**Ccdc91 (Coiled-coil domain-containing protein 91) in Mus musculus**

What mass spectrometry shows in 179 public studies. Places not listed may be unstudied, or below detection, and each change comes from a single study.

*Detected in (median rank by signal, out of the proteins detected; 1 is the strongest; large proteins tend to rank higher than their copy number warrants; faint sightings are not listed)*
muscle stem cells  rank 200 of 6900 (1 study)
cortical cultures  rank 330 of 1100 (1 study)
B16 cells  rank 1200 of 5600 (1 study)
B16-F10 cells  rank 1700 of 7400 (1 study)
midbrain  rank 1700 of 5100 (1 study)
quadriceps muscle  rank 1800 of 4700 (2 studies, 1600 to 2000)
lung fibroblasts  rank 2500 of 7100 (1 study)
skin fibroblasts  rank 2300 of 5400 (1 study)
testis  rank 2400 of 5900 (7 studies, 1100 to 7300)
microglia  rank 2900 of 8000 (2 studies, 1400 to 4400)
rectus femoris muscle  rank 1700 of 2700 (1 study)
gonadal adipose tissue  rank 2600 of 6400 (1 study)
thalamus  rank 3100 of 8800 (1 study)
neural retina  rank 2400 of 5300 (1 study)
lung tumor  rank 2500 of 5500 (1 study)
podocytes  rank 2900 of 7400 (1 study)
ovary  rank 3100 of 7900 (1 study)
B cells  rank 3000 of 7500 (1 study)
epididymal white adipose tissue  rank 2800 of 6200 (3 studies, 2700 to 4000)
AML12 cells  rank 2300 of 4100 (3 studies, 2000 to 3200)
skeletal muscle  rank 2200 of 3700 (6 studies, 930 to 5100)
peripheral nerve  rank 2000 of 2900 (1 study)
dorsal root ganglion  rank 3300 of 7900 (3 studies, 2000 to 3500)
gastrocnemius muscle  rank 2500 of 4700 (2 studies, 2500 to 2600)
cortex  rank 3000 of 6700 (1 study)
brain  rank 3200 of 7100 (12 studies, middle half 2400 to 3600)
ML-1 cells  rank 3200 of 7000 (1 study)
muscle  rank 2300 of 3500 (1 study)
heart  rank 2800 of 5400 (2 studies, 2400 to 3200)
NIH-3T3 cells  rank 2700 of 4900 (5 studies, 1700 to 3500)
subcutaneous white adipose tissue  rank 3200 of 7100 (2 studies, 2600 to 3800)
large intestine  rank 3300 of 7300 (1 study)
cultured hippocampal neurons  rank 2600 of 4400 (1 study)
brain endothelial cells  rank 2900 of 5500 (3 studies, 1600 to 3700)
striatum  rank 3400 of 7200 (4 studies, 2100 to 5300)
pancreatic islets  rank 3400 of 7200 (4 studies, 2600 to 5000)
glomerulus  rank 3200 of 6300 (3 studies, 2100 to 3600)
hepatocytes  rank 3100 of 5800 (2 studies, 2100 to 4100)
kidney glomerulus  rank 3800 of 8800 (1 study)
stomach  rank 3500 of 7400 (2 studies, 3200 to 3800)
neuroblastoma tumor  rank 3700 of 8200 (2 studies, 3400 to 4100)
primary neurons  rank 3900 of 9200 (1 study)
lung  rank 3200 of 6000 (8 studies, middle half 2600 to 3400)
liver  rank 3300 of 6400 (17 studies, middle half 2600 to 4200)
CGR8 cells  rank 3200 of 6000 (1 study)
IMG microglial cells  rank 3700 of 7300 (1 study)
retina  rank 3800 of 7700 (1 study)
round spermatids  rank 3400 of 6100 (2 studies, 2400 to 4500)
CD8+ T cells  rank 3900 of 7700 (2 studies, 3700 to 4100)
hippocampus  rank 3600 of 6500 (7 studies, 2200 to 4200)
gonadal white adipocytes  rank 3900 of 7600 (1 study)
sciatic nerve  rank 3000 of 4500 (3 studies, 2100 to 4200)
liver sinusoidal endothelial cells  rank 3700 of 6500 (1 study)
small intestine  rank 3600 of 6000 (2 studies, 2700 to 4400)
spermatogonia  rank 3900 of 7300 (1 study)
RAW264.7 cells  rank 3600 of 6200 (1 study)
intestine  rank 4100 of 7800 (2 studies, 3300 to 4900)
visceral adipose tissue  rank 4400 of 8700 (1 study)
astrocytes  rank 3700 of 6200 (1 study)
adipose tissue  rank 3800 of 6500 (1 study)
brown adipose tissue  rank 3600 of 5700 (4 studies, 2900 to 5100)
cerebellum  rank 3800 of 6300 (2 studies, 3700 to 3800)
colon  rank 3300 of 4800 (3 studies, 2000 to 5500)
glomeruli  rank 4700 of 9700 (1 study)
left atrium  rank 3500 of 5500 (1 study)
forebrain  rank 4200 of 7600 (1 study)
LLC cells  rank 3600 of 5500 (1 study)
cortical neurons (Mus musculus with West Nile virus)  rank 3400 of 4800 (1 study)
colon epithelial cells  rank 4200 of 7300 (2 studies, 3900 to 4500)
subcutaneous adipose tissue  rank 4600 of 8700 (1 study)
hypothalamus  rank 4000 of 6600 (4 studies, 1800 to 4600)
right atrium  rank 3700 of 5500 (1 study)
Th17 cells  rank 3900 of 6000 (1 study)
fibroblasts  rank 4500 of 7900 (1 study)
embryo head  rank 4400 of 7400 (1 study)
kidney  rank 4200 of 6800 (7 studies, 2000 to 4800)
embryonic fibroblasts  rank 4400 of 7300 (4 studies, 2800 to 5400)
cerebral cortex  rank 4200 of 6800 (5 studies, 2400 to 4700)
colon epithelium (Mus musculus with Citrobacter rodentium)  rank 4100 of 6300 (1 study)
lung adenocarcinoma cells  rank 3900 of 5500 (1 study)
prefrontal cortex  rank 4100 of 6200 (3 studies, 2900 to 4400)
hippocampal neurons  rank 4700 of 8000 (1 study)
E0771 cells  rank 4100 of 6000 (1 study)
pancreas  rank 4800 of 7900 (1 study)
diaphragm  rank 4300 of 6100 (1 study)
Hepa 1-6 cells  rank 4800 of 7800 (1 study)
spleen  rank 4700 of 7300 (2 studies, 3500 to 5900)
C2C12 cells  rank 4800 of 7200 (1 study)
cultured microglia  rank 4800 of 7000 (1 study)
bone marrow-derived macrophages  rank 5100 of 7800 (3 studies, 2900 to 5600)
MIN6 cells  rank 5300 of 8300 (1 study)
embryonic stem cells  rank 4900 of 7200 (1 study)
Th2 cells  rank 5000 of 7200 (1 study)
mammary xenograft tumor (Homo sapiens with Mus musculus)  rank 5600 of 8300 (1 study)
hepatoma cells  rank 6000 of 8600 (1 study)

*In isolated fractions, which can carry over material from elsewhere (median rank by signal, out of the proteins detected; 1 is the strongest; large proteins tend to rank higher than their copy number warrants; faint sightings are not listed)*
brain microvessels, microvascular fragments  rank 830 of 9100 (1 study)
cerebral cortex, cytosol  rank 1900 of 8200 (1 study)
hippocampus, cytosol  rank 2000 of 7800 (1 study)

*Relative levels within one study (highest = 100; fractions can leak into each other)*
kidney 100, skeletal muscle 86, liver 79, subcutaneous white adipose tissue 63, down to spleen 23
dorsal root ganglion 100, dorsal spinal cord 61, sciatic nerve 55, paw skin 28
fractions of 4T1 cells: 2800 g pellet 100, large extracellular vesicles 60, blebbisomes 19, small extracellular vesicles 5

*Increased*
activated vs naive — primary B cells from mouse lymph nodes — 3.1x (n=3)
diet-induced obesity (high-fat diet) vs normal chow control — brown adipose tissue of adult male C57BL/6J mice — 2.5x (n=6)
SGC-0946 vs DMSO — mouse CD8 T cells activated and expanded in culture for 8 days — 3.7x (n=4)
DSS colitis day 80 vs healthy — decellularized extracellular matrix of colon from mice — 19x (n=5)
Ctu1 knockout vs control, both with 50 nM rapamycin — mouse EPP2 pancreatic cancer cells with doxycycline-induced Cas9 — 2x (n=5)
50 nM rapamycin (40 h) vs DMSO in Ctu1 knockout cells — mouse EPP2 pancreatic cancer cells with doxycycline-induced Cas9 — 2.4x (n=5)
50 nM rapamycin (40 h) vs DMSO in Elp3 knockout cells — mouse EPP2 pancreatic cancer cells with doxycycline-induced Cas9 — 2.4x (n=5)
120 h vs 0 h — mouse embryonic stem cell-derived gastruloids — 1.8x (n=3)
high-fat diet-induced obesity vs chow-fed control — inguinal white adipose tissue of adult male C57BL/6J mice — 3.8x (n=5)
hepatocyte Tsc1 knockout vs wild type — livers of adult female mice after 24 h fasting — 1.4x (n=4)
hepatocyte Tsc1 knockout with RagA GTP vs wild type — livers of adult female mice after 24 h fasting — 1.6x (n=4)
hepatocyte-specific Atg7 knockout vs control — cytoplasmic fraction of livers from 3-month-old C57BL/6 mice — 2x
valinomycin vs vehicle — mouse NIH-3T3 fibroblasts — 1.6x (n=3)
postnatal day 10 vs day 5 — oocytes isolated from mouse ovaries — 1.8x (n=6)
round spermatids vs late diplotene spermatocytes — sorted male germ cells from mouse testis — quantified only in Round spermatids (n=3)

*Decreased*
Myc knockout vs control — splenic follicular B cells from mice, sorted and activated in culture with anti-IgM and IL-4 for 24 h — 5.3x (n=3)
Zbed6 knockout vs wild type — C2C12 mouse myoblast cells — 1.5x
CD3/CD28 activation for 24 h vs non-stimulated, empty vector — primary CD4+ T cells from mice transduced with an empty vector — 1.7x (n=4)
CD3/CD28 activation for 48 h vs non-stimulated, empty vector — primary CD4+ T cells from mice transduced with an empty vector — 1.8x (n=4)
CD3/CD28 stimulation for 48 h vs not stimulated, Foxk1 knockout — CD8+ T cells from wild-type mice — 1.9x (n=4)
AML1-ETO-driven vs MLL-AF9-driven leukemia — leukemia stem cell-enriched GFP+Kit+ bone marrow cells from mice transplanted with LSK cells transduced with an oncogene — 2x (n=4)
postnatal day 5 vs day 2 — oocytes isolated from mouse ovaries — 1.8x (n=6)
24 h 2D culture of primary hepatocytes vs whole liver — primary hepatocytes isolated from liver of adult male C57BL/6NTac mice and 2D-cultured vs liver of adult male C57BL/6NTac mice — 3.1x (n=8)
Mov10l1 conditional knockout vs littermate control — testes of adult mice — 11x (n=5)
NHWD870 (4 mg/kg, 3 weeks) vs untreated — testis of six-week-old male C57 mice — 1.5x (n=3)

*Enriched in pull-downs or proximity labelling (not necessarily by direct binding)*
GFP-liprin-α1 pull-down vs GFP alone, basal glucose — anti-GFP pull-downs from mouse MIN6 cells expressing GFP-liprin-α1 vs anti-GFP pull-downs from mouse MIN6 cells expressing GFP — quantified only in Liprin basal (n=3)

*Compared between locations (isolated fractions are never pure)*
dorsal spinal cord vs dorsal root ganglia — Mus musculus — 1.6x lower (n=6)
kidney vs liver, ZT4 — Mus musculus nuclear extract — 3.3x higher (n=3)
kidney vs liver, ZT7 — Mus musculus nuclear extract — 3.3x higher (n=3)
liver vs brain — Mus musculus — 1.4x lower (n=2)